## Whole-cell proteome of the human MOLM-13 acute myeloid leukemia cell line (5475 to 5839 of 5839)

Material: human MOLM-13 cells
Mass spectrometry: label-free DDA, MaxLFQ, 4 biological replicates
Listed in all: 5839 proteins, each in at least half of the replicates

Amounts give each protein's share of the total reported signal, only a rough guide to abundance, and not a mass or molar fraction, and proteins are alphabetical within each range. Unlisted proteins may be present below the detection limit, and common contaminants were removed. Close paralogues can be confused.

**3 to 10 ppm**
gene	accession	description
AKAP10	O43572	A-kinase anchor protein 10, mitochondrial
AP5B1	Q2VPB7	AP-5 complex subunit beta-1
APOL2	Q9BQE5	Apolipoprotein L2
ASRGL1	Q7L266	Isoaspartyl peptidase/L-asparaginase
ATG101	Q9BSB4	Autophagy-related protein 101
ATG12	O94817	Ubiquitin-like protein ATG12
ATG2B	Q96BY7	Autophagy-related protein 2 homolog B
B3GNT2	Q9NY97	N-acetyllactosaminide beta-1,3-N-acetylglucosaminyltransferase 2
BSDC1	Q9NW68	BSD domain-containing protein 1
BUB1	O43683	Mitotic checkpoint serine/threonine-protein kinase BUB1
C19orf47	Q8N9M1	Uncharacterized protein C19orf47
C1orf52	Q8N6N3	UPF0690 protein C1orf52
CD2AP	Q9Y5K6	CD2-associated protein
CD59	P13987	CD59 glycoprotein
CDK5RAP1	Q96SZ6	Mitochondrial tRNA methylthiotransferase CDK5RAP1
CHCHD6	Q9BRQ6	MICOS complex subunit MIC25
CLGN	O14967	Calmegin
CLK2	P49760	Dual specificity protein kinase CLK2
CLYBL	Q8N0X4	Citramalyl-CoA lyase, mitochondrial
CTIF	O43310	CBP80/20-dependent translation initiation factor
DHX32	Q7L7V1	Putative pre-mRNA-splicing factor ATP-dependent RNA helicase DHX32
DNAAF2	Q9NVR5	Protein kintoun
DSCC1	Q9BVC3	Sister chromatid cohesion protein DCC1
ERF	P50548	ETS domain-containing transcription factor ERF
FAM241A	Q8N8J7	Uncharacterized protein FAM241A
FAM8A1	Q9UBU6	Protein FAM8A1
FGL2	Q14314	Fibroleukin
FUT8	Q9BYC5	Alpha-(1,6)-fucosyltransferase
GAN	Q9H2C0	Gigaxonin
GBP1	P32455	Guanylate-binding protein 1
GINS1	Q14691	DNA replication complex GINS protein PSF1
GLT8D1	Q68CQ7	Glycosyltransferase 8 domain-containing protein 1
GPN3	Q9UHW5	GPN-loop GTPase 3
HDAC8	Q9BY41	Histone deacetylase 8
INPP4A	Q96PE3	Inositol polyphosphate-4-phosphatase type I A
INPP5K	Q9BT40	Inositol polyphosphate 5-phosphatase K
KIDINS220	Q9ULH0	Kinase D-interacting substrate of 220 kDa
KLHL7	Q8IXQ5	Kelch-like protein 7
KSR1	Q8IVT5	Kinase suppressor of Ras 1
LRRC8A	Q8IWT6	Volume-regulated anion channel subunit LRRC8A
MAP3K1	Q13233	Mitogen-activated protein kinase kinase kinase 1
MAP3K2	Q9Y2U5	Mitogen-activated protein kinase kinase kinase 2
MAP4K5	Q9Y4K4	Mitogen-activated protein kinase kinase kinase kinase 5
MAPK7	Q13164	Mitogen-activated protein kinase 7
MARVELD1	Q9BSK0	MARVEL domain-containing protein 1
METTL5	Q9NRN9	rRNA N(6)-adenosine-methyltransferase METTL5
MICALL2	Q8IY33	MICAL-like protein 2
MRPS21	P82921	Small ribosomal subunit protein bS21m
MTG2	Q9H4K7	Mitochondrial ribosome-associated GTPase 2
N4BP1	O75113	NEDD4-binding protein 1
NAA38	Q9BRA0	N-alpha-acetyltransferase 38, NatC auxiliary subunit
NAA80	Q93015	N-alpha-acetyltransferase 80
NCBP2AS2	Q69YL0	Protein NCBP2AS2
NLRP3	Q96P20	NACHT, LRR and PYD domains-containing protein 3
PACC1	Q9H813	Proton-activated chloride channel
PARS2	Q7L3T8	Probable proline--tRNA ligase, mitochondrial
PCMTD1	Q96MG8	Protein-L-isoaspartate O-methyltransferase domain-containing protein 1
PDCL	Q13371	Phosducin-like protein
PKN2	Q16513	Serine/threonine-protein kinase N2
PODXL2	Q9NZ53	Podocalyxin-like protein 2
POFUT2	Q9Y2G5	GDP-fucose protein O-fucosyltransferase 2
PPP1R3D	O95685	Protein phosphatase 1 regulatory subunit 3D
RAB23	Q9ULC3	Ras-related protein Rab-23
RETREG2	Q8NC44	Reticulophagy regulator 2
RICTOR	Q6R327	Rapamycin-insensitive companion of mTOR
RINL	Q6ZS11	Ras and Rab interactor-like protein
RNASEH1	O60930	Ribonuclease H1
RPP25L	Q8N5L8	Ribonuclease P protein subunit p25-like protein
SEC61G	P60059	Protein transport protein Sec61 subunit gamma
SEPTIN8	Q92599	Septin-8
SERGEF	Q9UGK8	Secretion-regulating guanine nucleotide exchange factor
SLC25A17	O43808	Peroxisomal membrane protein PMP34
SLC30A5	Q8TAD4	Proton-coupled zinc antiporter SLC30A5
SLC35A1	P78382	CMP-sialic acid transporter
SLC39A6	Q13433	Zinc transporter ZIP6
SNX30	Q5VWJ9	Sorting nexin-30
SORL1	Q92673	Sortilin-related receptor
SPAG1	Q07617	Sperm-associated antigen 1
STBD1	O95210	Starch-binding domain-containing protein 1
SVIL	O95425	Supervillin
TCP11L1	Q9NUJ3	T-complex protein 11-like protein 1
TEFM	Q96QE5	Transcription elongation factor, mitochondrial
THAP11	Q96EK4	THAP domain-containing protein 11
TM7SF3	Q9NS93	Transmembrane 7 superfamily member 3
TMBIM6	P55061	Bax inhibitor 1
TMEM69	Q5SWH9	Transmembrane protein 69
TMEM9	Q9P0T7	Proton-transporting V-type ATPase complex assembly regulator TMEM9
TMLHE	Q9NVH6	Trimethyllysine dioxygenase, mitochondrial
TOMM6	Q96B49	Mitochondrial import receptor subunit TOM6 homolog
TRPT1	Q86TN4	tRNA 2'-phosphotransferase 1
UBXN8	O00124	UBX domain-containing protein 8
VPS13D	Q5THJ4	Intermembrane lipid transfer protein VPS13D
WDR59	Q6PJI9	GATOR2 complex protein WDR59
ZBTB14	O43829	Zinc finger and BTB domain-containing protein 14
ZCCHC7	Q8N3Z6	Zinc finger CCHC domain-containing protein 7
ZNF430	Q9H8G1	Zinc finger protein 430
ZNF865	P0CJ78	Zinc finger protein 865
ZNRF2	Q8NHG8	E3 ubiquitin-protein ligase ZNRF2

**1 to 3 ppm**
gene	accession	description
ABCB8	Q9NUT2	Mitochondrial potassium channel ATP-binding subunit
ADARB1	P78563	Double-stranded RNA-specific editase 1
AGO3	Q9H9G7	Protein argonaute-3
AGPAT2	O15120	1-acyl-sn-glycerol-3-phosphate acyltransferase beta
AHDC1	Q5TGY3	Transcription factor Gibbin
ALG9	Q9H6U8	Alpha-1,2-mannosyltransferase ALG9
ANKRD46	Q86W74	Ankyrin repeat domain-containing protein 46
ARHGAP12	Q8IWW6	Rho GTPase-activating protein 12
ARHGEF40	Q8TER5	Rho guanine nucleotide exchange factor 40
ARL6IP6	Q8N6S5	ADP-ribosylation factor-like protein 6-interacting protein 6
ATF7IP	Q6VMQ6	Activating transcription factor 7-interacting protein 1
ATG4C	Q96DT6	Cysteine protease ATG4C
ATP1A3	P13637	Sodium/potassium-transporting ATPase subunit alpha-3
ATR	Q13535	Serine/threonine-protein kinase ATR
BCL2L1	Q07817	Bcl-2-like protein 1
BCOR	Q6W2J9	BCL-6 corepressor
BICRA	Q9NZM4	BRD4-interacting chromatin-remodeling complex-associated protein
BLTP2	Q14667	Bridge-like lipid transfer protein family member 2
BMP8B/BMP8A	P34820	Bone morphogenetic protein 8B
BNIP3L	O60238	BCL2/adenovirus E1B 19 kDa protein-interacting protein 3-like
BPGM	P07738	Bisphosphoglycerate mutase
BTBD2	Q9BX70	BTB/POZ domain-containing protein 2
C12orf57	Q99622	Protein C10
C2orf69	Q8N8R5	Mitochondrial protein C2orf69
C2orf76	Q3KRA6	UPF0538 protein C2orf76
CCND3	P30281	G1/S-specific cyclin-D3
CD101	Q93033	Immunoglobulin superfamily member 2
CDK2AP1/CDK2AP2	O14519	Cyclin-dependent kinase 2-associated protein 1
CENPH	Q9H3R5	Centromere protein H
CENPQ	Q7L2Z9	Centromere protein Q
CEP120	Q8N960	Centrosomal protein of 120 kDa
CERS5	Q8N5B7	Ceramide synthase 5
CFP	P27918	Properdin
CHCHD7	Q9BUK0	Coiled-coil-helix-coiled-coil-helix domain-containing protein 7
CHST14	Q8NCH0	Carbohydrate sulfotransferase 14
CHSY1	Q86X52	Chondroitin sulfate synthase 1
CHTF8	P0CG13	Chromosome transmission fidelity protein 8 homolog
CINP	Q9BW66	Cyclin-dependent kinase 2-interacting protein
CLCN3	P51790	H(+)/Cl(-) exchange transporter 3
CMBL	Q96DG6	Carboxymethylenebutenolidase homolog
CMPK2	Q5EBM0	UMP-CMP kinase 2, mitochondrial
CMTR2	Q8IYT2	Cap-specific mRNA (nucleoside-2'-O-)-methyltransferase 2
CNST	Q6PJW8	Consortin
COA5	Q86WW8	Cytochrome c oxidase assembly factor 5
COL23A1	Q86Y22	Collagen alpha-1(XXIII) chain
CRIPT	Q9P021	Cysteine-rich PDZ-binding protein
CRTC1	Q6UUV9	CREB-regulated transcription coactivator 1
CSNK1E	P49674	Casein kinase I isoform epsilon
CSNK1G1	Q9HCP0	Casein kinase I isoform gamma-1
CWF19L2	Q2TBE0	CWF19-like protein 2
DAPK3	O43293	Death-associated protein kinase 3
DDAH1	O94760	N(G),N(G)-dimethylarginine dimethylaminohydrolase 1
DDX11	Q96FC9	ATP-dependent DNA helicase DDX11
DERL2	Q9GZP9	Derlin-2
DMAC2	Q9NW81	Distal membrane-arm assembly complex protein 2
DMAC2L	Q99766	ATP synthase subunit s, mitochondrial
DMXL1	Q9Y485	DmX-like protein 1
DNAJB4	Q9UDY4	DnaJ homolog subfamily B member 4
EDEM1	Q92611	ER degradation-enhancing alpha-mannosidase-like protein 1
EEF1AKMT2	Q5JPI9	EEF1A lysine methyltransferase 2
EHD2	Q9NZN4	EH domain-containing protein 2
EXOG	Q9Y2C4	Nuclease EXOG, mitochondrial
FAM117A	Q9C073	Protein FAM117A
FAM177A1	Q8N128	Protein FAM177A1
FAM234A	Q9H0X4	Protein FAM234A
FAM83H	Q6ZRV2	Protein FAM83H
FCHSD2	O94868	F-BAR and double SH3 domains protein 2
FIGNL1	Q6PIW4	Fidgetin-like protein 1
FPGT	O14772	Fucose-1-phosphate guanylyltransferase
GALNT6	Q8NCL4	Polypeptide N-acetylgalactosaminyltransferase 6
GEMIN6	Q8WXD5	Gem-associated protein 6
GID4	Q8IVV7	Glucose-induced degradation protein 4 homolog
GIPC1	O14908	PDZ domain-containing protein GIPC1
GLMP	Q8WWB7	Glycosylated lysosomal membrane protein
GMPR	P36959	GMP reductase 1
GSTCD	Q8NEC7	Glutathione S-transferase C-terminal domain-containing protein
GTF2H5	Q6ZYL4	General transcription factor IIH subunit 5
GTF3C6	Q969F1	General transcription factor 3C polypeptide 6
GTPBP3	Q969Y2	5-taurinomethyluridine-[tRNA] synthase subunit GTPB3, mitochondrial
HAUS2	Q9NVX0	HAUS augmin-like complex subunit 2
HDAC5	Q9UQL6	Histone deacetylase 5
HDAC7	Q8WUI4	Histone deacetylase 7
HIF1AN	Q9NWT6	Hypoxia-inducible factor 1-alpha inhibitor
IBTK	Q9P2D0	Inhibitor of Bruton tyrosine kinase
IFRD2	Q12894	Interferon-related developmental regulator 2
ILRUN	Q9H6K1	Protein ILRUN
ING3	Q9NXR8	Inhibitor of growth protein 3
INO80E	Q8NBZ0	INO80 complex subunit E
INTS6L	Q5JSJ4	Integrator complex subunit 6-like
IPCEF1	Q8WWN9	Interactor protein for cytohesin exchange factors 1
ITGB7	P26010	Integrin beta-7
IVNS1ABP	Q9Y6Y0	Influenza virus NS1A-binding protein
KCTD15	Q96SI1	BTB/POZ domain-containing protein KCTD15
KDM5A	P29375	Lysine-specific demethylase 5A
KDM8	Q8N371	Bifunctional peptidase and arginyl-hydroxylase JMJD5
KLHL11	Q9NVR0	Kelch-like protein 11
L3HYPDH	Q96EM0	Trans-3-hydroxy-L-proline dehydratase
LIAT1	Q6ZQX7	Protein LIAT1
LIN54	Q6MZP7	Protein lin-54 homolog
LMBRD2	Q68DH5	G-protein coupled receptor-associated protein LMBRD2
LPL	P06858	Lipoprotein lipase
LRRC25	Q8N386	Leucine-rich repeat-containing protein 25
LYRM2	Q9NU23	LYR motif-containing protein 2
LZTR1	Q8N653	Leucine-zipper-like transcriptional regulator 1
M0R150	M0R150	
MACROH2A2	Q9P0M6	Core histone macro-H2A.2
MAN1A2	O60476	Mannosyl-oligosaccharide 1,2-alpha-mannosidase IB
MANEA	Q5SRI9	Glycoprotein endo-alpha-1,2-mannosidase
MAP3K21	Q5TCX8	Mitogen-activated protein kinase kinase kinase 21
MAP4K1	Q92918	Mitogen-activated protein kinase kinase kinase kinase 1
MCUB	Q9NWR8	Calcium uniporter regulatory subunit MCUb, mitochondrial
MED31	Q9Y3C7	Mediator of RNA polymerase II transcription subunit 31
MED7	O43513	Mediator of RNA polymerase II transcription subunit 7
MEN1	O00255	Menin
METTL21A	Q8WXB1	Protein N-lysine methyltransferase METTL21A
MFSD12	Q6NUT3	Major facilitator superfamily domain-containing protein 12
MINPP1	Q9UNW1	Multiple inositol polyphosphate phosphatase 1
MSL1	Q68DK7	Male-specific lethal 1 homolog
MSL3	Q8N5Y2	MSL complex subunit 3
MTERF3	Q96E29	Transcription termination factor 3, mitochondrial
MTMR10	Q9NXD2	Myotubularin-related protein 10
MYSM1	Q5VVJ2	Deubiquitinase MYSM1
NAT14	Q8WUY8	Probable N-acetyltransferase 14
NCR3LG1	Q68D85	Natural cytotoxicity triggering receptor 3 ligand 1
NDUFAF5	Q5TEU4	Arginine-hydroxylase NDUFAF5, mitochondrial
NEDD9	Q14511	Enhancer of filamentation 1
NFATC3	Q12968	Nuclear factor of activated T-cells, cytoplasmic 3
NKAPD1	Q6ZUT1	Uncharacterized protein NKAPD1
NPAT	Q14207	Protein NPAT
NR2C2	P49116	Nuclear receptor subfamily 2 group C member 2
NT5DC3	Q86UY8	5'-nucleotidase domain-containing protein 3
NTAN1	Q96AB6	Protein N-terminal asparagine amidohydrolase
NTAQ1	Q96HA8	Protein N-terminal glutamine amidohydrolase
OBI1	Q5W0B1	ORC ubiquitin ligase 1
OGFRL1	Q5TC84	Opioid growth factor receptor-like protein 1
ORAI1	Q96D31	Calcium release-activated calcium channel protein 1
OSBPL2	Q9H1P3	Oxysterol-binding protein-related protein 2
OSTM1	Q86WC4	Osteopetrosis-associated transmembrane protein 1
OXNAD1	Q96HP4	Oxidoreductase NAD-binding domain-containing protein 1
PALD1	Q9ULE6	Paladin
PARD3	Q8TEW0	Partitioning defective 3 homolog
PARP9	Q8IXQ6	Protein mono-ADP-ribosyltransferase PARP9
PER3	P56645	Period circadian protein homolog 3
PEX1	O43933	Peroxisomal ATPase PEX1
PEX6	Q13608	Peroxisomal ATPase PEX6
PGM2L1	Q6PCE3	Glucose 1,6-bisphosphate synthase
PGS1	Q32NB8	CDP-diacylglycerol--glycerol-3-phosphate 3-phosphatidyltransferase, mitochondrial
PKNOX1	P55347	Homeobox protein PKNOX1
PLA2G15	Q8NCC3	Lysosomal phospholipase A and acyltransferase
PPP1R13B	Q96KQ4	Apoptosis-stimulating of p53 protein 1
PRDM10	Q9NQV6	PR domain zinc finger protein 10
PRKD3	O94806	Serine/threonine-protein kinase D3
PRKRIP1	Q9H875	PRKR-interacting protein 1
PSTPIP1	O43586	Proline-serine-threonine phosphatase-interacting protein 1
RAB29	O14966	Ras-related protein Rab-7L1
RAB33B	Q9H082	Ras-related protein Rab-33B
RAD51C	O43502	DNA repair protein RAD51 homolog 3
RAD54B	Q9Y620	DNA repair and recombination protein RAD54B
RAI1	Q7Z5J4	Retinoic acid-induced protein 1
RASSF4	Q9H2L5	Ras association domain-containing protein 4
RBL1	P28749	Retinoblastoma-like protein 1
RBM23	Q86U06	Probable RNA-binding protein 23
RFXANK	O14593	DNA-binding protein RFXANK
RGS18	Q9NS28	Regulator of G-protein signaling 18
RHOF	Q9HBH0	Rho-related GTP-binding protein RhoF
RIGI	O95786	Antiviral innate immune response receptor RIG-I
RIN1	Q13671	Ras and Rab interactor 1
RLF	Q13129	Zinc finger protein Rlf
RNF135	Q8IUD6	E3 ubiquitin-protein ligase RNF135
RNF138	Q8WVD3	E3 ubiquitin-protein ligase RNF138
RNF169	Q8NCN4	E3 ubiquitin-protein ligase RNF169
RNF7	Q9UBF6	RING-box protein 2
RNPC3	Q96LT9	RNA-binding region-containing protein 3
RXRA	P19793	Retinoic acid receptor RXR-alpha
SARDH	Q9UL12	Sarcosine dehydrogenase, mitochondrial
SDHAF2	Q9NX18	Succinate dehydrogenase assembly factor 2, mitochondrial
SFMBT2	Q5VUG0	Scm-like with four MBT domains protein 2
SGTB	Q96EQ0	Small glutamine-rich tetratricopeptide repeat-containing protein beta
SHFL	Q9NUL5	Shiftless antiviral inhibitor of ribosomal frameshifting protein
SINHCAF	Q9NP50	SIN3-HDAC complex-associated factor
SIRT3	Q9NTG7	NAD-dependent protein deacetylase sirtuin-3, mitochondrial
SKA2	Q8WVK7	Spindle and kinetochore-associated protein 2
SKA3	Q8IX90	Spindle and kinetochore-associated protein 3
SLC12A4	Q9UP95	Solute carrier family 12 member 4
SLC15A4	Q8N697	Solute carrier family 15 member 4
SLC25A30	Q5SVS4	Kidney mitochondrial carrier protein 1
SLC29A2	Q14542	Equilibrative nucleoside transporter 2
SLC30A9	Q6PML9	Proton-coupled zinc antiporter SLC30A9, mitochondrial
SLC35B3	Q9H1N7	Adenosine 3'-phospho 5'-phosphosulfate transporter 2
SLC35F2	Q8IXU6	Solute carrier family 35 member F2
SLC43A1	O75387	Large neutral amino acids transporter small subunit 3
SLC67A1	Q96BI1	Solute carrier family 67 member A1
SLC9A1	P19634	Sodium/hydrogen exchanger 1
SMPDL3A	Q92484	Cyclic GMP-AMP phosphodiesterase SMPDL3A
SMYD2	Q9NRG4	N-lysine methyltransferase SMYD2
SNX4	O95219	Sorting nexin-4
SPAG5	Q96R06	Sperm-associated antigen 5
SPPL2B	Q8TCT7	Signal peptide peptidase-like 2B
SPRYD3	Q8NCJ5	SPRY domain-containing protein 3
STK32C	Q86UX6	Serine/threonine-protein kinase 32C
SUPT7L	O94864	STAGA complex 65 subunit gamma
TAF5L	O75529	TAF5-like RNA polymerase II p300/CBP-associated factor-associated factor 65 kDa subunit 5L
TASOR2	Q5VWN6	Protein TASOR 2
TBC1D10A	Q9BXI6	TBC1 domain family member 10A
TBL1X	O60907	F-box-like/WD repeat-containing protein TBL1X
TENT2	Q6PIY7	Poly(A) RNA polymerase GLD2
TENT4B	Q8NDF8	Terminal nucleotidyltransferase 4B
TFR2	Q9UP52	Transferrin receptor protein 2
THEMIS2	Q5TEJ8	Protein THEMIS2
TIMM17A	Q99595	Mitochondrial import inner membrane translocase subunit Tim17-A
TLE5	Q08117	TLE family member 5
TMBIM1	Q969X1	Protein lifeguard 3
TMEM128	Q5BJH2	Transmembrane protein 128
TMEM230	Q96A57	Transmembrane protein 230
TMEM59	Q9BXS4	Transmembrane protein 59
TNFRSF10A	O00220	Tumor necrosis factor receptor superfamily member 10A
TOMM40L	Q969M1	Mitochondrial import receptor subunit TOM40B
TP53I11	O14683	Tumor protein p53-inducible protein 11
TPST2	O60704	Protein-tyrosine sulfotransferase 2
TRAPPC6A	O75865	Trafficking protein particle complex subunit 6A
TRIM27	P14373	Zinc finger protein RFP
TRMT13	Q9NUP7	tRNA:m(4)X modification enzyme TRM13 homolog
TRNAU1AP	Q9NX07	tRNA selenocysteine 1-associated protein 1
TSEN15	Q8WW01	tRNA-splicing endonuclease subunit Sen15
UBXN2B	Q14CS0	UBX domain-containing protein 2B
UEVLD	Q8IX04	Ubiquitin-conjugating enzyme E2 variant 3
UPF3A	Q9H1J1	Regulator of nonsense transcripts 3A
USP28	Q96RU2	Ubiquitin carboxyl-terminal hydrolase 28
VHL	P40337	von Hippel-Lindau disease tumor suppressor
VMA12	Q8N511	Vacuolar ATPase assembly protein VMA12
WDR13	Q9H1Z4	WD repeat-containing protein 13
WDR73	Q6P4I2	Integrator complex assembly factor WDR73
YIF1A	O95070	Protein YIF1A
YIPF3	Q9GZM5	Protein YIPF3
YIPF6	Q96EC8	Protein YIPF6
YY1AP1	Q9H869	YY1-associated protein 1
ZFYVE16	Q7Z3T8	Zinc finger FYVE domain-containing protein 16
ZHX3	Q9H4I2	Zinc fingers and homeoboxes protein 3
ZNF131	P52739	Zinc finger protein 131
ZNF195	O14628	Zinc finger protein 195
ZNF217	O75362	Zinc finger protein 217
ZNF324/ZNF324B	O75467	Zinc finger protein 324A
ZNF385A	Q96PM9	Zinc finger protein 385A
ZNF512B	Q96KM6	Zinc finger protein 512B
ZNF579	Q8NAF0	Zinc finger protein 579
ZNF609	O15014	Zinc finger protein 609
ZNF654	Q8IZM8	Zinc finger protein 654
ZNHIT3	Q15649	Zinc finger HIT domain-containing protein 3
ZYG11B	Q9C0D3	Protein zyg-11 homolog B
ZZZ3	Q8IYH5	ZZ-type zinc finger-containing protein 3

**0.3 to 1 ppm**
symbol	accession	protein
CLIP2	Q9UDT6	CAP-Gly domain-containing linker protein 2
DENND6A	Q8IWF6	Protein DENND6A
DFFB	O76075	DNA fragmentation factor subunit beta
DTWD1	Q8N5C7	tRNA-uridine aminocarboxypropyltransferase 1
DVL3	Q92997	Segment polarity protein dishevelled homolog DVL-3
FBXL8	Q96CD0	F-box/LRR-repeat protein 8
FRMD8	Q9BZ67	FERM domain-containing protein 8
HEMK2	Q9Y5N5	Methyltransferase HEMK2
HLCS	P50747	Biotin--protein ligase
MFAP3/MFAP3L	P55082	Microfibril-associated glycoprotein 3
PTAR1	Q7Z6K3	Protein prenyltransferase alpha subunit repeat-containing protein 1
SLC2A6	Q9UGQ3	Solute carrier family 2, facilitated glucose transporter member 6
STAP1	Q9ULZ2	Signal-transducing adaptor protein 1
TM2D3	Q9BRN9	TM2 domain-containing protein 3
TNS1	Q9HBL0	Tensin-1
USP40	Q9NVE5	Ubiquitin carboxyl-terminal hydrolase 40
ZNF121	P58317	Zinc finger protein 121